## Serum metabolites of germ-free male Swiss Webster mice

Serum was taken by cardiac puncture from adult male Swiss Webster mice raised germ-free in isolators on standard chow, as controls for a defined-community colonization experiment. Metabolites were extracted with methanol and identified by matching retention time and mass to a library of authentic standards, so some entries cover isomers that cannot be told apart.

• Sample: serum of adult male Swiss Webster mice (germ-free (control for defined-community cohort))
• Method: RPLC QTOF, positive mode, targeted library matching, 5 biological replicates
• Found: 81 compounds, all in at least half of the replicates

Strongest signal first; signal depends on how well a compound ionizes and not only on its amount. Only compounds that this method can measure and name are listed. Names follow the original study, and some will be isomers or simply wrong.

rank,molecule
1,Valine
2,Phenylalanine
3,Allo-isoleucine or Isoleucine
4,Tryptophan
5,Tyrosine
6,Azelaic acid
7,Methionine
8,Choline
9,Pyroglutamic acid
10,Suberic acid
11,Carnitine
12,Proline
13,Nicotinamide
14,Betaine
15,Homovanillic acid
16,Creatine
17,"2,6-Dimethoxybenzoic acid"
18,Adipic acid
19,Serotonin
20,CAR 3:0
21,Deoxycarnitine
22,4-Methylcatechol
23,Sebacic acid
24,Glutamine
25,Lysine
26,Hydroquinone
27,Sphinganine
28,Trigonelline
29,Thymine
30,3-Hydroxyglutaric acid
31,"1,6-Anhydroglucose"
32,Glycerophosphocholine
33,Pyrogallol
34,Uridine
35,Taurine
36,Palmitic acid
37,Hexanoylglycine
38,Phenylacetic acid
39,Citrulline
40,Pyridoxamine
41,Pantothenic acid
42,N-Acetylphenylalanine
43,5-Hydroxymethyl-2-furancarboxylic acid
44,N-Acetylleucine
45,Phenylacetylglycine
46,Isovalerylglycine
47,Hypoxanthine
48,Hexose phosphate
49,Citric acid
50,N-(Indol-3-ylacetyl)alanine
51,Creatinine
52,Indolelactic acid
53,N-Butyrylglycine
54,Alanine or Beta-Alanine or Sarcosine
55,Adenosine
56,Methyladipic acid or Pimelic acid
57,Ornithine
58,Vanillic acid
59,Lumichrome
60,Glutamic acid or N-Methyl-aspartic acid
61,Arginine
62,S-Adenosylhomocysteine
63,Dihydrouracil
64,N-Acetylglutamine
65,Kynurenic acid
66,Stearic acid
67,5-Hydroxytryptophan
68,Allantoin
69,"2,6-Diaminoheptanedioic acid"
70,Methyl indole-3-acetate
71,Heptadecanoic acid
72,Corticosterone or Reichstein's substance S
73,MG 14:0
74,3-Methylhistamine
75,Indoleacetic acid
76,Homocitrulline
77,5'-Methylthioadenosine
78,N-Acetyltyrosine
79,Elaidic acid or Oleic acid or Petroselinic acid
80,2-Aminoadipic acid
81,4-Pyridoxic acid

Branched-chain and aromatic amino acids lead the list, as expected for serum in reversed-phase positive mode.